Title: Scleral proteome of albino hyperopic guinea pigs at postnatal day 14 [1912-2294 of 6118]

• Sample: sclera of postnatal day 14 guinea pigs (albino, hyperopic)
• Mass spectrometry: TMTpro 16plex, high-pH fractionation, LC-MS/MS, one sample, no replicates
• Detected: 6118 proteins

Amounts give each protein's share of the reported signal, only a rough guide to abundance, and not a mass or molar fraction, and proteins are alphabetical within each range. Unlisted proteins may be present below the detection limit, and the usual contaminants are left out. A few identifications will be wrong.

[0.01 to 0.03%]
• AAK1, Protein kinase domain-containing protein
• ABHD11, AB hydrolase-1 domain-containing protein
• ACAP2, Uncharacterized protein
• ACOT13, 4HBT domain-containing protein
• ACOT7, Uncharacterized protein
• ACOX2, Acyl-coenzyme A oxidase
• ACSF3, Uncharacterized protein
• ACSS3, Acyl-CoA synthetase short chain family member 3
• ACTL6A, Uncharacterized protein
• ACTR10, Uncharacterized protein
• ADAM17, ADAM metallopeptidase domain 17
• ADID, Adiponectin D
• ADPRH, Uncharacterized protein
• ADRM1, RPN13_C domain-containing protein
• AGPAT3, PlsC domain-containing protein
• AIP, TPR_REGION domain-containing protein
• ALDH3B1, Aldehyde dehydrogenase
• ALDH5A1, Succinate-semialdehyde dehydrogenase
• ALYREF, RRM domain-containing protein
• AMACR, Uncharacterized protein
• AP3M1, MHD domain-containing protein
• APCS, Pentaxin
• APEH, Peptidase_S9 domain-containing protein
• Api5, Uncharacterized protein
• APPL2, Uncharacterized protein
• ARF6, Uncharacterized protein
• ARHGAP17, Uncharacterized protein
• Arl2, Uncharacterized protein
• ARPC5L, Actin-related protein 2/3 complex subunit 5
• ATOX1, HMA domain-containing protein
• ATP6V0A1, V-type proton ATPase subunit a
• ATP6V1C1, V-type proton ATPase subunit C
• AXL, Uncharacterized protein
• B3GLCT, Beta 3-glucosyltransferase
• BAG6, Ubiquitin-like domain-containing protein
• Bckdha, 2-oxoisovalerate dehydrogenase subunit alpha
• BICD2, Uncharacterized protein
• Bola2b, BolA family member 2
• BTD, CN hydrolase domain-containing protein
• C11orf54, DUF1907 domain-containing protein
• C19orf66, Shiftless antiviral inhibitor of ribosomal frameshifting
• C1QBP, Uncharacterized protein
• C4BPA, C4bp alpha-chain
• C6, Uncharacterized protein
• C8B, MACPF domain-containing protein
• CA1, Alpha-carbonic anhydrase domain-containing protein
• CALB2, Uncharacterized protein
• CASQ2, Calsequestrin
• CAVIN2, Uncharacterized protein
• CCDC25, NFACT-R_1 domain-containing protein
• CCDC50, CCDC50_N domain-containing protein
• CDS2, Phosphatidate cytidylyltransferase
• CEND1, Uncharacterized protein
• CHERP, Uncharacterized protein
• CHMP2B, Uncharacterized protein
• Chmp3, Uncharacterized protein
• CISD2, ZnF_CDGSH domain-containing protein
• Cldn11, Claudin
• CLIC2, Chloride intracellular channel protein
• CLSTN1, Uncharacterized protein
• CMBL, DLH domain-containing protein
• CNTNAP1, Uncharacterized protein
• COG3, Uncharacterized protein
• COG4, Cog4 domain-containing protein
• COL8A1, Collagen type VIII alpha 1 chain
• COPS6, MPN domain-containing protein
• COPS7A, PCI domain-containing protein
• COX5A, Uncharacterized protein
• CPZ, FZ domain-containing protein
• Crybb2, BetaB2-crystallin
• Crybb3, BetaB3-crystallin
• Crygc, GammaC-crystallin
• Csnk2a1, Protein kinase domain-containing protein
• CTNNBL1, DUF1716 domain-containing protein
• CTSK, Uncharacterized protein
• CYBRD1, Cytochrome b561 domain-containing protein
• DCLK1, Uncharacterized protein
• DCPS, Uncharacterized protein
• DDRGK1, Uncharacterized protein
• DDX42, Uncharacterized protein
• DENR, Density-regulated protein
• DERA, Uncharacterized protein
• Dhfr, DHFR domain-containing protein
• Dhrs7, Uncharacterized protein
• DIS3, Uncharacterized protein
• DKK3, Uncharacterized protein
• DNAJA3, Uncharacterized protein
• DNAJC5, J domain-containing protein
• DNAJC8, J domain-containing protein
• DOCK11, Uncharacterized protein
• DPF2, Uncharacterized protein
• DPYSL4, Amidohydro-rel domain-containing protein
• DPYSL5, Amidohydro-rel domain-containing protein
• DRAP1, CBFD_NFYB_HMF domain-containing protein
• DYNLRB1, Dynein light chain roadblock
• ECHDC2, Uncharacterized protein
• ECI1, Uncharacterized protein
• EDF1, HTH cro/C1-type domain-containing protein
• EEF2K, Eukaryotic elongation factor 2 kinase
• EEFSEC, Tr-type G domain-containing protein
• EIF3K, Eukaryotic translation initiation factor 3 subunit K
• EIF3M, Eukaryotic translation initiation factor 3 subunit M
• EMILIN1, Uncharacterized protein
• EPB41L1, FERM domain-containing protein
• EPHA4, Uncharacterized protein
• EPHB3, Uncharacterized protein
• ERMP1, Peptidase_M28 domain-containing protein
• ERO1A, Uncharacterized protein
• EXOC5, Uncharacterized protein
• FAM162A, Uncharacterized protein
• FAM98A, Uncharacterized protein
• FCGRT, Ig-like domain-containing protein
• FERMT3, PH domain-containing protein
• FHL3, Uncharacterized protein
• FKBP14, Peptidylprolyl isomerase
• Fkbp1a, Peptidylprolyl isomerase
• Fkbp2, Peptidylprolyl isomerase
• FSTL1, Uncharacterized protein
• FUT8, Alpha-(1,6)-fucosyltransferase
• G3BP1, Uncharacterized protein
• GAB1, PH domain-containing protein
• GABARAPL2, Uncharacterized protein
• GALK2, Uncharacterized protein
• GAPVD1, Uncharacterized protein
• GCAT, Aminotran_1_2 domain-containing protein
• GCLC, Glutamate-cysteine ligase catalytic subunit
• GGCX, HTTM domain-containing protein
• GLIPR2, SCP domain-containing protein
• GLYR1, PWWP domain-containing protein
• GNA11, Uncharacterized protein
• GNB2, WD_REPEATS_REGION domain-containing protein
• GNPNAT1, Glucosamine 6-phosphate N-acetyltransferase
• GNS, N-acetylglucosamine-6-sulfatase
• GOLGA4, GRIP domain-containing protein
• GORAB, Uncharacterized protein
• GPHN, Molybdopterin molybdenumtransferase
• GRPEL1, GrpE protein homolog
• GSDMD, Uncharacterized protein
• GSK3B, Protein kinase domain-containing protein
• GTF3C4, Uncharacterized protein
• GYS1, Glycogen [starch] synthase
• HAGH, Lactamase_B domain-containing protein
• HEBP2, Uncharacterized protein
• HERC4, HECT and RLD domain containing E3 ubiquitin protein ligase 4
• HIBCH, 3-hydroxyisobutyryl-CoA hydrolase, mitochondrial
• HMOX2, Uncharacterized protein
• HNRNPH3, Uncharacterized protein
• HPRT1, Hypoxanthine phosphoribosyltransferase
• HS1BP3, PX domain-containing protein
• Hsbp1, Uncharacterized protein
• IGFBP2, Uncharacterized protein
• IGFBP6, Uncharacterized protein
• IGFBP7, Uncharacterized protein
• ISLR, Ig-like domain-containing protein
• ITGA7, Integrin_alpha2 domain-containing protein
• KDELR1, ER lumen protein-retaining receptor
• KIF2A, Kinesin-like protein
• KLC4, TPR_REGION domain-containing protein
• KPNA6, Importin subunit alpha
• Krt8, IF rod domain-containing protein
• LACTB, Uncharacterized protein
• LAMP2, Uncharacterized protein
• LANCL1, Uncharacterized protein
• lcn, Allergen lipocalin Cav p 1 isoform 1
• LOC100713853, Heterochromatin protein 1-binding protein 3
• LOC100717315, glutathione transferase
• LOC100731649, Cytochrome c domain-containing protein
• LOC100732718, Cytochrome b-c1 complex subunit 6
• LOC100735514, Protein S100
• Lrrc57, Uncharacterized protein
• LRRFIP2, Uncharacterized protein
• LRRN1, Uncharacterized protein
• LSS, Terpene cyclase/mutase family member
• LZTFL1, Uncharacterized protein
• M6PR, Uncharacterized protein
• MAGT1, Uncharacterized protein
• MANBA, Uncharacterized protein
• MANF, Uncharacterized protein
• MAP1S, Uncharacterized protein
• Map2, Microtubule-associated protein
• MAPK14, Mitogen-activated protein kinase
• MAPK3, Mitogen-activated protein kinase
• MAPK9, Mitogen-activated protein kinase
• MCCC2, Uncharacterized protein
• MCTS1, Malignant T-cell-amplified sequence
• MFAP4, Microfibril associated protein 4
• MICU1, Uncharacterized protein
• MON2, Uncharacterized protein
• MSH2, DNA mismatch repair protein
• MYH1, Uncharacterized protein
• MYH13, Uncharacterized protein
• MYO1E, Uncharacterized protein
• MYO5A, Uncharacterized protein
• MYOT, Myotilin
• NAA10, N-acetyltransferase domain-containing protein
• Naca, NAC-A/B domain-containing protein
• NCK1, Cytoplasmic protein
• NDUFA12, NADH dehydrogenase [ubiquinone] 1 alpha subcomplex subunit 12
• NDUFB10, Uncharacterized protein
• Ndufb11, Mitochondrial NADH dehydrogenase [ubiquinone] 1 beta subcomplex subunit 11 isoform 2
• NDUFS6, NADH dehydrogenase [ubiquinone] iron-sulfur protein 6, mitochondrial
• NFKB1, Uncharacterized protein
• NFKB2, Uncharacterized protein
• NLN, Peptidase_M3 domain-containing protein
• NOLC1, LisH domain-containing protein
• NOTCH2, Uncharacterized protein
• NPC2, ML domain-containing protein
• NQO2, Flavodoxin_2 domain-containing protein
• NT5C2, Uncharacterized protein
• NUDCD1, CS domain-containing protein
• NUDCD3, CS domain-containing protein
• NUP205, Nucleoporin 205
• NXF1, Uncharacterized protein
• ODR4, Uncharacterized protein
• OGA, Uncharacterized protein
• OLFML2A, Olfactomedin-like domain-containing protein
• PABPN1, RRM domain-containing protein
• PACSIN1, Uncharacterized protein
• PACSIN3, Uncharacterized protein
• PDCD5, Uncharacterized protein
• PDHX, Dihydrolipoamide acetyltransferase component of pyruvate dehydrogenase complex
• PDLIM4, PDZ and LIM domain 4
• PEA15, DED domain-containing protein
• PFDN2, Uncharacterized protein
• PGLYRP2, Uncharacterized protein
• PHYH, Uncharacterized protein
• PLCB4, 1-phosphatidylinositol 4,5-bisphosphate phosphodiesterase
• PLCG1, 1-phosphatidylinositol 4,5-bisphosphate phosphodiesterase gamma
• PML, Uncharacterized protein
• PNPO, Uncharacterized protein
• PODN, LRRNT domain-containing protein
• POFUT1, Uncharacterized protein
• POLR2C, RPOLD domain-containing protein
• PON1, Uncharacterized protein
• PPIL1, Peptidyl-prolyl cis-trans isomerase
• PPM1F, Protein phosphatase, Mg2+/Mn2+ dependent 1F
• PPM1G, PPM-type phosphatase domain-containing protein
• PPP1R21, KLRAQ domain-containing protein
• PPP3R1, Protein phosphatase 3 regulatory subunit B, alpha
• PPP6R3, Protein phosphatase 6 regulatory subunit 3
• PRCP, Uncharacterized protein
• PRDX2, Thioredoxin domain-containing protein
• PREB, WD_REPEATS_REGION domain-containing protein
• PRPF3, PWI domain-containing protein
• Prpf4, WD_REPEATS_REGION domain-containing protein
• PRPF4B, Protein kinase domain-containing protein
• Prps1l1, Pribosyltran_N domain-containing protein
• PRPSAP2, Pribosyltran_N domain-containing protein
• PSMB6, Proteasome subunit beta
• PTBP3, Uncharacterized protein
• PTGR1, Prostaglandin reductase 1
• Ptgr2, Uncharacterized protein
• PTK2, Protein tyrosine kinase 2
• Ptma, Uncharacterized protein
• PTPN6, Tyrosine-protein phosphatase non-receptor type
• PUDP, Uncharacterized protein
• PYCR1, Pyrroline-5-carboxylate reductase
• RAB2A, Uncharacterized protein
• RAB31, Uncharacterized protein
• RAB35, RAB35, member RAS oncogene family
• RAB3GAP2, Uncharacterized protein
• RAB5B, Uncharacterized protein
• Rac3, Uncharacterized protein
• RAD21, Uncharacterized protein
• RAD23A, Uncharacterized protein
• RANBP3, RanBD1 domain-containing protein
• RAP2B, Uncharacterized protein
• RBBP7, WD_REPEATS_REGION domain-containing protein
• RBM10, Uncharacterized protein
• RBMS3, Uncharacterized protein
• RECQL, ATP-dependent DNA helicase
• REEP5, Receptor expression-enhancing protein
• RELA, RHD domain-containing protein
• RFC2, AAA domain-containing protein
• Rho, Rhodopsin
• RNF20, E3 ubiquitin protein ligase
• RNMT, mRNA cap guanine-N7 methyltransferase
• RPIA, Uncharacterized protein
• Rpl19, Ribosomal protein L19
• RPL22, Uncharacterized protein
• RPL35, Uncharacterized protein
• Rpl36, 60S ribosomal protein L36
• RPS15, Uncharacterized protein
• RPS23, Uncharacterized protein
• RPS26, 40S ribosomal protein S26
• RRAS2, Uncharacterized protein
• RSL1D1, Uncharacterized protein
• Rtn1, Reticulon
• S100A9, Protein S100
• SARM1, Uncharacterized protein
• SCAMP1, Secretory carrier-associated membrane protein
• SCIN, Uncharacterized protein
• SCLY, Uncharacterized protein
• SCN4B, Sodium voltage-gated channel beta subunit 4
• SCRN3, Uncharacterized protein
• SEPT6, Septin-type G domain-containing protein
• SHMT1, Serine hydroxymethyltransferase
• SIN3A, HDAC_interact domain-containing protein
• SLC16A1, MFS domain-containing protein
• SLC29A1, Uncharacterized protein
• SLTM, SAFB like transcription modulator
• SMARCE1, HMG box domain-containing protein
• SNAP23, Synaptosomal-associated protein
• SNRPB2, Uncharacterized protein
• SNRPD1, Small nuclear ribonucleoprotein Sm D1
• SNTB1, Uncharacterized protein
• SNU13, Ribonucloprotein
• SNW1, SKIP_SNW domain-containing protein
• SNX3, Sorting nexin 3
• SON, Uncharacterized protein
• SORBS1, Sorbin and SH3 domain containing 1
• SORBS3, Uncharacterized protein
• SPARCL1, Uncharacterized protein
• SPART, MIT domain-containing protein
• SPCS2, Uncharacterized protein
• Specc1l, Calponin-homology (CH) domain-containing protein
• SPTA1, Uncharacterized protein
• SRBD1, S1 motif domain-containing protein
• SRSF10, RRM domain-containing protein
• SRSF9, Uncharacterized protein
• SSR1, Uncharacterized protein
• SSR4, Uncharacterized protein
• STAM2, Uncharacterized protein
• STAU1, Uncharacterized protein
• STAU2, Uncharacterized protein
• STIM1, SAM domain-containing protein
• STK38, Non-specific serine/threonine protein kinase
• Ston1, Uncharacterized protein
• STRN, WD_REPEATS_REGION domain-containing protein
• STX7, t-SNARE coiled-coil homology domain-containing protein
• Syne1, KASH domain-containing protein
• SYNE2, Uncharacterized protein
• SYNPO, Uncharacterized protein
• TBC1D15, Rab-GAP TBC domain-containing protein
• TCIRG1, V-type proton ATPase subunit a
• TEAD1, TEA domain-containing protein
• THNSL2, Uncharacterized protein
• Thy-1, Thy-1 protein
• TIMP3, NTR domain-containing protein
• TIPRL, Uncharacterized protein
• TMED3, GOLD domain-containing protein
• Tmed5, GOLD domain-containing protein
• TMEM263, Uncharacterized protein
• TNNC2, Uncharacterized protein
• TNNI2, Uncharacterized protein
• TNS2, Uncharacterized protein
• Tomm40, Uncharacterized protein
• Tpd52l2, Uncharacterized protein
• TPST1, Protein-tyrosine sulfotransferase
• TRA2B, RRM domain-containing protein
• TRAPPC6B, Uncharacterized protein
• TRIM72, Uncharacterized protein
• TSC22D2, Uncharacterized protein
• TUBG1, Tubulin gamma chain
• TWF1, Twinfilin actin binding protein 1
• TXNDC12, Thioredoxin domain-containing protein
• TYRP1, Uncharacterized protein
• U2AF1, Uncharacterized protein
• UBE2M, UBIQUITIN_CONJUGAT_2 domain-containing protein
• UBE2V1, UBIQUITIN_CONJUGAT_2 domain-containing protein
• UBL4A, Ubiquitin-like domain-containing protein
• UBL5, Ubiquitin-like domain-containing protein
• UBLCP1, Uncharacterized protein
• UBQLN1, Uncharacterized protein
• UNC45A, TPR_REGION domain-containing protein
• UQCRB, Cytochrome b-c1 complex subunit 7
• UQCRFS1, Cytochrome b-c1 complex subunit Rieske, mitochondrial
• UQCRQ, Uncharacterized protein
• USP15, Ubiquitin carboxyl-terminal hydrolase
• USP39, Uncharacterized protein
• VAT1L, PKS_ER domain-containing protein
• VNN1, CN hydrolase domain-containing protein
• VPS13C, Vacuolar protein sorting 13 homolog C
• VPS28, Vacuolar protein sorting-associated protein 28 homolog
• Vps4a, Uncharacterized protein
• VTA1, Uncharacterized protein
• WASHC5, WASH complex subunit 5
• WDR37, WD_REPEATS_REGION domain-containing protein
• WDR5, WD_REPEATS_REGION domain-containing protein
• WDR91, Uncharacterized protein
• Yy1, Uncharacterized protein
• ZC3H15, Uncharacterized protein
• ZMPSTE24, CAAX prenyl protease